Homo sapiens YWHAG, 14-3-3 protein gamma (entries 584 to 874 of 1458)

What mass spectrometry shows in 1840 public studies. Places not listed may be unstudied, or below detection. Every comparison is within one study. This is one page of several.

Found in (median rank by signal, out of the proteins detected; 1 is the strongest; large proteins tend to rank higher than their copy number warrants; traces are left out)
thyroid gland  no. 380 of 4000 (3 studies, 350 to 510)
KM12L4a cells  no. 450 of 5600 (1 study)
bile  no. 270 of 2000 (2 studies, 190 to 350)
colon mucosa  no. 370 of 3700 (4 studies, 220 to 670)
BT-549 cells  no. 460 of 5900 (4 studies, 73 to 1500)
bronchoalveolar lavage fluid  no. 260 of 1800 (5 studies, 110 to 1000)
iPSC-derived astrocytes  no. 500 of 6800 (4 studies, 200 to 1100)
OMM2.5 cells  no. 350 of 3400 (1 study)
small airway  no. 310 of 2600 (1 study)
ALL-SIL cells  no. 350 of 3300 (1 study)
TIG-3 cells  no. 500 of 6700 (1 study)
peripheral blood mononuclear cells  no. 470 of 5900 (5 studies, 180 to 1200)
HaCaT cells (Homo sapiens with Human alphaherpesvirus 1)  no. 470 of 5800 (1 study)
A549-hACE2 cells  no. 500 of 6700 (1 study)
H292 cells  no. 250 of 1700 (1 study)
retinal pigment epithelium  no. 520 of 7100 (1 study)
H1792 cells  no. 330 of 2900 (1 study)
epithelium overlying fibroblastic foci  no. 310 of 2500 (1 study)
A549-hACE2 cells (Homo sapiens with Severe acute respiratory syndrome coronavirus 2)  no. 510 of 6700 (1 study)
meninges  no. 330 of 2800 (2 studies, 300 to 350)
jejunal enterocytes  no. 490 of 6200 (1 study)
naive T cells  no. 460 of 5400 (1 study)
UPMM3 cells  no. 350 of 3200 (1 study)
RH36 cells  no. 410 of 4300 (1 study)
T-REx-293 cells  no. 530 of 7100 (2 studies, 360 to 700)
BeWo b30 cells  no. 400 of 4000 (1 study)
primary hepatocytes  no. 440 of 4900 (3 studies, 310 to 480)
kidney tubular epithelial cells  no. 600 of 9200 (1 study)
skull  no. 410 of 4200 (2 studies, 350 to 470)
HEK293T cells  no. 450 of 5100 (48 studies, middle half 330 to 720)
Calu-3 cells (Homo sapiens with Severe acute respiratory syndrome coronavirus 2)  no. 550 of 7400 (4 studies, 260 to 1100)
colorectal adenoma  no. 460 of 5200 (2 studies, 200 to 710)
liver microtissues  no. 230 of 1300 (1 study)
exocrine pancreas parenchyma  no. 320 of 2500 (1 study)
upper respiratory tract swabs (Homo sapiens with Severe acute respiratory syndrome coronavirus 2)  no. 220 of 1200 (1 study)
jejunal mucosa  no. 510 of 6400 (1 study)
293T cells (Homo sapiens with Severe acute respiratory syndrome coronavirus 2)  no. 560 of 7600 (1 study)
HLE-B3 cells  no. 440 of 4600 (1 study)
DKFZ-BT40 cells  no. 480 of 5600 (1 study)
bone marrow reticulocytes  no. 270 of 1700 (1 study)
neutrophils  no. 350 of 2900 (5 studies, 190 to 560)
trophectoderm stem cells  no. 360 of 3000 (1 study)
HBEC3-KT cells  no. 440 of 4600 (1 study)
cancer cell lines  no. 540 of 6900 (2 studies, 320 to 770)
OCI-Ly1 cells  no. 580 of 7900 (1 study)
kidney tubulointerstitium  no. 540 of 6800 (1 study)
iPSC-derived microglia  no. 460 of 4800 (4 studies, 150 to 790)
cerebral arteries  no. 140 of 430 (1 study)
PC-3 cells  no. 500 of 5800 (10 studies, middle half 180 to 620)
HAP1 cells  no. 560 of 7000 (11 studies, middle half 170 to 600)
MOLT-16 cells  no. 390 of 3400 (1 study)
dermal microvascular endothelial cells  no. 550 of 6700 (2 studies, 460 to 640)
tear fluid  no. 330 of 2400 (7 studies, 140 to 710)
mammary gland  no. 210 of 950 (1 study)
THP-1 macrophages (Homo sapiens with Vaccinia virus)  no. 570 of 7200 (1 study)
NCI-H660 cells  no. 650 of 9500 (1 study)
skull bone marrow  no. 440 of 4300 (1 study)
vertebra bone marrow  no. 500 of 5400 (1 study)
T-ALL cells  no. 470 of 4800 (2 studies, 290 to 640)
HPB-ALL cells  no. 390 of 3200 (1 study)
red blood cells  no. 190 of 760 (5 studies, 84 to 600)
appendix  no. 310 of 2000 (1 study)
MKN cells  no. 320 of 2200 (1 study)
NCI-H23 cells  no. 510 of 5400 (2 studies, 310 to 710)
seminal plasma  no. 190 of 780 (1 study)
SW480 and SW620 cells  no. 420 of 3700 (1 study)
synovial fibroblasts  no. 320 of 2200 (3 studies, 110 to 2000)
urinary bladder  no. 390 of 3100 (2 studies, 380 to 390)
alveoli  no. 260 of 1400 (1 study)
skin tumor  no. 410 of 3500 (2 studies, 320 to 510)
HFE145 cells  no. 340 of 2400 (1 study)
honeycomb cyst airway  no. 420 of 3500 (1 study)
PNT1A cells  no. 510 of 5300 (1 study)
LOUCY cells  no. 420 of 3600 (1 study)
lymphoblastoid cells  no. 420 of 3600 (2 studies, 300 to 540)
KM12 cells  no. 520 of 5500 (2 studies, 490 to 560)
Caki-2 cells  no. 320 of 2100 (2 studies, 230 to 410)
bile duct  no. 480 of 4600 (1 study)
MOLT-4 cells  no. 530 of 5600 (2 studies, 340 to 720)
nasal mucosa  no. 350 of 2400 (2 studies, 240 to 460)
CD8+ T cells  no. 350 of 2400 (4 studies, 220 to 680)
fibroblasts  no. 540 of 5700 (6 studies, 330 to 1100)
ovarian carcinoma  no. 480 of 4400 (1 study)
umbilical cord blood  no. 340 of 2200 (1 study)
SW1463 cells  no. 670 of 8600 (1 study)
WaGa cells (Homo sapiens with Merkel cell polyomavirus)  no. 470 of 4200 (1 study)
hESC-derived organoids  no. 620 of 7200 (1 study)
293T cells  no. 530 of 5400 (2 studies, 510 to 560)
skin  no. 330 of 2000 (15 studies, middle half 250 to 420)
cardiac microtissue  no. 420 of 3300 (1 study)
prostate cancer cells  no. 500 of 4500 (4 studies, 210 to 1200)
SW48 cells  no. 430 of 3400 (1 study)
pancreatic stroma  no. 330 of 2000 (1 study)
U2OS cells  no. 520 of 4800 (20 studies, middle half 250 to 980)
BT-20 cells  no. 580 of 6000 (2 studies, 440 to 710)
renal proximal tubular epithelial cells  no. 650 of 7500 (1 study)
hepatocytes  no. 450 of 3500 (7 studies, 330 to 870)
tumor pericytes  no. 560 of 5600 (1 study)
ileum  no. 450 of 3500 (1 study)
left atrial appendage  no. 350 of 2200 (1 study)
KBM-7 cells  no. 660 of 7500 (1 study)
SUP-T1 cells  no. 390 of 2700 (2 studies, 360 to 420)
bone marrow mesenchymal stem cells  no. 480 of 4000 (3 studies, 63 to 1400)
CCRF-CEM cells  no. 460 of 3600 (1 study)
pancreatic tumor stroma  no. 340 of 1900 (1 study)
breast  no. 360 of 2300 (6 studies, 170 to 780)
lung airway cells  no. 300 of 1500 (1 study)
iPSC-derived neural stem cells (Homo sapiens with Dengue virus)  no. 300 of 1500 (1 study)
inner limiting membrane  no. 200 of 670 (1 study)
HPDE cells  no. 390 of 2500 (1 study)
melanoma tumor  no. 400 of 2700 (1 study)
amnion  no. 360 of 2100 (1 study)
THP-1 cells (Homo sapiens with Mycobacterium marinum)  no. 430 of 3100 (1 study)
renal proximal tubular epithelial cells (Homo sapiens with BK polyomavirus)  no. 670 of 7500 (1 study)
LS174T cells  no. 530 of 4700 (2 studies, 500 to 570)
mural thrombus  no. 330 of 1700 (1 study)
carotid artery  no. 280 of 1200 (2 studies, 180 to 370)
breast milk  no. 170 of 460 (1 study)
mature scar  no. 300 of 1400 (1 study)
ES-2 cells  no. 550 of 4800 (1 study)
surgical drain fluid  no. 330 of 1700 (1 study)
mitral valve  no. 340 of 1900 (2 studies, 260 to 420)
Expi293F cells  no. 460 of 3400 (1 study)
amniotic fluid cells  no. 340 of 1800 (3 studies, 310 to 510)
MCF7-TR cells  no. 290 of 1300 (1 study)
LN-229 cells  no. 360 of 2000 (2 studies, 330 to 380)
HPAC cells  no. 390 of 2400 (3 studies, 160 to 410)
esophagus  no. 420 of 2800 (6 studies, 130 to 1100)
PL45 cells  no. 400 of 2500 (1 study)
esophageal epithelium  no. 410 of 2500 (1 study)
spleen  no. 460 of 3200 (1 study)
RKO cells  no. 590 of 5200 (9 studies, middle half 400 to 950)
ocular surface  no. 330 of 1600 (1 study)
epiretinal membrane  no. 280 of 1200 (1 study)
kidney  no. 450 of 3000 (9 studies, middle half 260 to 590)
C1R cells  no. 390 of 2200 (1 study)
HaCaT cells  no. 410 of 2500 (9 studies, middle half 320 to 480)
distal colon  no. 330 of 1600 (1 study)
SU-DIPGXIII cells  no. 420 of 2600 (1 study)
proximal colon  no. 330 of 1600 (1 study)
cancer-associated fibroblasts  no. 680 of 6700 (2 studies, 280 to 1100)
CuFi-5 cells  no. 500 of 3700 (1 study)
drain fluid  no. 320 of 1500 (1 study)
liver  no. 580 of 4700 (21 studies, middle half 400 to 730)
foreskin fibroblasts  no. 470 of 3000 (3 studies, 140 to 500)
glioma stem cells  no. 720 of 7000 (3 studies, 45 to 1600)
terminal ileum  no. 340 of 1500 (1 study)
HFFF-TERT fibroblasts (Homo sapiens with Human betaherpesvirus 5)  no. 720 of 7000 (2 studies, 540 to 900)
type 1 skeletal muscle fibers  no. 380 of 1900 (1 study)
iPSC-derived neural stem cells  no. 340 of 1500 (1 study)
1BR3-hTERT cells  no. 750 of 7400 (1 study)
AGS cells  no. 640 of 5300 (3 studies, 600 to 820)
NUGC cells  no. 420 of 2200 (1 study)
HUVEC-CS cells  no. 680 of 5900 (1 study)
P12-ICHIKAWA cells  no. 510 of 3300 (1 study)
143B cells  no. 590 of 4500 (1 study)
triple-negative breast cancer cells  no. 420 of 2300 (1 study)
UMRC-2 cells  no. 430 of 2400 (1 study)
fibroblastic foci  no. 390 of 2000 (2 studies, 350 to 440)
KARPAS-45 cells  no. 510 of 3400 (1 study)
bone marrow stromal stem cells  no. 540 of 3700 (1 study)
RT-112 cells  no. 450 of 2600 (2 studies, 14 to 880)
ECRF24 cells  no. 510 of 3300 (1 study)
PeTa cells  no. 540 of 3700 (1 study)
GP2d cells  no. 710 of 6200 (1 study)
MSTO-211H spheroids  no. 170 of 360 (1 study)
type 2 skeletal muscle fibers  no. 390 of 1900 (1 study)
epidermis  no. 390 of 1900 (3 studies, 150 to 480)
pleura  no. 680 of 5500 (1 study)
hepatocyte spheroids  no. 520 of 3200 (3 studies, 420 to 540)
white blood cells  no. 420 of 2100 (2 studies, 260 to 570)
QBI-293 cells  no. 760 of 7000 (1 study)
blood  no. 280 of 950 (3 studies, 240 to 730)
pericytes  no. 740 of 6500 (1 study)
uterine fluid  no. 450 of 2400 (1 study)
B cells  no. 500 of 2900 (3 studies, 190 to 590)
internal thoracic artery endothelial cells  no. 510 of 3000 (1 study)
pericytes (Homo sapiens with Human immunodeficiency virus 1 with Severe acute respiratory syndrome coronavirus 2)  no. 760 of 6500 (1 study)
Caco-2 cells (Homo sapiens with Severe acute respiratory syndrome coronavirus 2)  no. 670 of 5100 (4 studies, 150 to 890)
TT cells  no. 850 of 8100 (1 study)
small intestine epithelium  no. 280 of 890 (1 study)
skeletal muscle myotubes  no. 560 of 3400 (2 studies, 100 to 1000)
iPSC-derived podocytes  no. 560 of 3400 (1 study)
CD8+ T cell clones  no. 510 of 2800 (1 study)
T24 cells  no. 630 of 4400 (4 studies, 300 to 1000)
pancreas  no. 580 of 3600 (6 studies, 280 to 1600)
PEER cells  no. 560 of 3400 (1 study)
UM-UC-3 cells  no. 620 of 4100 (2 studies, 600 to 650)
MO3.13 cells  no. 420 of 1800 (4 studies, 200 to 1300)
acute myeloid leukemia cells  no. 640 of 4300 (1 study)
neural retina  no. 280 of 810 (1 study)
pericytes (Homo sapiens with Severe acute respiratory syndrome coronavirus 2)  no. 780 of 6500 (1 study)
trophoblast stem cells  no. 700 of 5200 (2 studies, 460 to 940)
ReN-derived astrocytes  no. 470 of 2300 (1 study)
LM2 cells  no. 840 of 7400 (1 study)
Calu-3 cells  no. 850 of 7400 (2 studies, 260 to 1400)
DKFZ-BT66 cells  no. 750 of 5700 (1 study)
umbilical artery  no. 220 of 500 (1 study)
kidney cortex  no. 550 of 3100 (3 studies, 430 to 660)
nucleus pulposus  no. 290 of 830 (1 study)
MKN45 cells  no. 500 of 2400 (1 study)
lung alveoli  no. 410 of 1700 (1 study)
articular cartilage  no. 250 of 630 (3 studies, 220 to 330)
Tig120 fibroblasts  no. 600 of 3500 (1 study)
semen  no. 360 of 1300 (2 studies, 280 to 440)
blood neutrophils  no. 600 of 3500 (10 studies, middle half 490 to 760)
testis  no. 640 of 3900 (2 studies, 620 to 650)
lymph node  no. 460 of 2000 (1 study)
MRC-5 cells (Homo sapiens with Simian adenovirus Y25 with Severe acute respiratory syndrome coronavirus 2)  no. 790 of 5900 (1 study)
endothelial cells  no. 680 of 4300 (1 study)
dental pulp  no. 310 of 870 (1 study)
outer annulus fibrosus  no. 410 of 1500 (1 study)
cartilage  no. 260 of 620 (1 study)
carotid atherosclerotic plaque  no. 580 of 3000 (2 studies, 460 to 700)
iPS cells  no. 610 of 3400 (5 studies, 310 to 650)
aortic smooth muscle cells  no. 770 of 5300 (1 study)
breast lobules  no. 320 of 900 (1 study)
gingival crevicular fluid  no. 320 of 880 (1 study)
AMO-1 cells  no. 670 of 3900 (2 studies, 110 to 1200)
WM989-A6-G3 cells  no. 180 of 280 (1 study)
embryonic stem cells  no. 910 of 7100 (6 studies, 380 to 1400)
astrocytes (Homo sapiens with Severe acute respiratory syndrome coronavirus 2)  no. 810 of 5600 (1 study)
SNU-C5 cells (Homo sapiens with Escherichia coli)  no. 1000 of 9100 (1 study)
cytotrophoblast progenitor cells  no. 590 of 2900 (1 study)
Huh7 cells (Homo sapiens with Severe acute respiratory syndrome coronavirus 2)  no. 840 of 5900 (2 studies, 700 to 980)
NCI-H1568 cells  no. 930 of 7200 (1 study)
lymph  no. 180 of 250 (1 study)
SK-OV-3 cells  no. 700 of 3900 (5 studies, 180 to 770)
sperm  no. 570 of 2600 (9 studies, middle half 440 to 630)
coronary artery  no. 340 of 880 (1 study)
inner annulus fibrosus  no. 350 of 970 (1 study)
stem cell-derived cerebral organoids  no. 840 of 5600 (1 study)
bronchoalveolar lavage fluid (Homo sapiens with Severe acute respiratory syndrome coronavirus 2)  no. 310 of 720 (1 study)
intestine  no. 550 of 2400 (2 studies, 400 to 710)
HEK293T cells (Homo sapiens with Human immunodeficiency virus 2)  no. 330 of 820 (1 study)
HK-2 cells (Homo sapiens with Severe acute respiratory syndrome coronavirus 2)  no. 760 of 4300 (1 study)
uterosacral ligament  no. 340 of 870 (1 study)
sputum  no. 440 of 1400 (4 studies, 330 to 1400)
WM-266-4 cells  no. 580 of 2500 (1 study)
SNU-C5 cells  no. 1100 of 8000 (1 study)
MDA-MB-435 cells  no. 540 of 2000 (1 study)
NP/inner annulus fibrosus  no. 380 of 990 (1 study)
tear fluid and conjunctival cells  no. 390 of 1100 (1 study)
SK-MEL-28 cells  no. 1000 of 7000 (2 studies, 970 to 1000)
Hs 578T cells  no. 910 of 5600 (2 studies, 690 to 1100)
AC16 cells (Homo sapiens with Severe acute respiratory syndrome coronavirus 2)  no. 800 of 4400 (1 study)
saliva  no. 340 of 800 (8 studies, middle half 280 to 420)
HEK293A cells  no. 810 of 4400 (1 study)
HFE cells  no. 500 of 1700 (1 study)
K029A cells  no. 1000 of 6600 (1 study)
low-density neutrophils  no. 710 of 3200 (1 study)
vertebral bone  no. 240 of 360 (1 study)
intracranial artery  no. 260 of 420 (1 study)
LNCaP-abl cells  no. 540 of 1900 (1 study)
SCC-25 cells  no. 710 of 3300 (1 study)
ventricular zone  no. 640 of 2600 (1 study)
astrocytes (Homo sapiens with Human immunodeficiency virus 1 with Severe acute respiratory syndrome coronavirus 2)  no. 940 of 5600 (1 study)
HCA2 fibroblasts  no. 560 of 2000 (1 study)
HFFF-TERT fibroblasts (Homo sapiens with human cytomegalovirus)  no. 980 of 5800 (1 study)
iPSC-derived endothelial cells  no. 1100 of 6700 (1 study)
PC-3 and PC-3M cells  no. 660 of 2600 (1 study)
vitreous humor  no. 300 of 550 (2 studies, 260 to 350)
MDA-MB-468 cells  no. 990 of 5600 (5 studies, 400 to 2200)
BPH1 cells  no. 530 of 1600 (1 study)
osteoblasts  no. 1100 of 7100 (1 study)
wound fluid  no. 370 of 750 (1 study)
duodenum  no. 490 of 1300 (2 studies, 360 to 620)
HEK293T cells (Homo sapiens with Human immunodeficiency virus 1)  no. 380 of 800 (1 study)
HFFF2 cells (Homo sapiens with Human betaherpesvirus 5)  no. 1100 of 6800 (1 study)
bone marrow mesenchymal stromal cells  no. 940 of 4800 (2 studies, 140 to 1700)
glioblastoma stem cells  no. 730 of 2900 (2 studies, 440 to 1000)
infected red blood cells (Plasmodium falciparum with Homo sapiens)  no. 600 of 1900 (1 study)
LM3 cells  no. 990 of 5300 (1 study)
naive pluripotent stem cells  no. 900 of 4300 (1 study)
OV231 cells  no. 1200 of 7200 (1 study)
placental villi  no. 790 of 3200 (1 study)
ovarian clear cell carcinoma cells  no. 1100 of 6100 (1 study)
oocytes  no. 610 of 1900 (1 study)
OSU-CLL cells  no. 410 of 840 (1 study)
follicular fluid  no. 440 of 980 (1 study)
iPSC-derived neural stem cells (Homo sapiens with Zika virus)  no. 550 of 1500 (1 study)
HFFF2 cells  no. 1200 of 6700 (1 study)
giant cell tumor of bone cells  no. 1200 of 7000 (1 study)
MDA-MB-415 cells  no. 900 of 4000 (1 study)
SF188 cells  no. 750 of 2800 (1 study)
NUGC-4 cells  no. 690 of 2300 (1 study)
NCI-H929 cells  no. 1300 of 8500 (1 study)
RD cells (Homo sapiens with Enterovirus A71)  no. 750 of 2600 (1 study)
JJN-3 cells  no. 1400 of 8400 (1 study)
conventional CD4+ T cells  no. 810 of 3000 (1 study)
C-28/I2 cells  no. 920 of 3800 (1 study)